**ACO2 Aconitate hydratase, mitochondrial in Felis catus**

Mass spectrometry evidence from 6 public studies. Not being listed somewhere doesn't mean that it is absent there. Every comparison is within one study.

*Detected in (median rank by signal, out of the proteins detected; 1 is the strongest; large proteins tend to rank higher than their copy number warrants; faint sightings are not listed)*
  renal medulla	no. 24 of 2400 (1 study)
  renal cortex	no. 34 of 2600 (1 study)
  heart	no. 19 of 530 (1 study)
  brain	no. 54 of 1300 (1 study)
  skeletal muscle	no. 88 of 2100 (1 study)
  oocytes	no. 210 of 3200 (1 study)
  adipose tissue	no. 220 of 350 (1 study)
  connective tissue	no. 850 of 1800 (1 study)

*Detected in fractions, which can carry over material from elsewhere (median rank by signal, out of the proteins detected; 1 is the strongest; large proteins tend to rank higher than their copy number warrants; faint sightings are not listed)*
  kidney, amyloid fibril extract	no. 100 of 390 (1 study)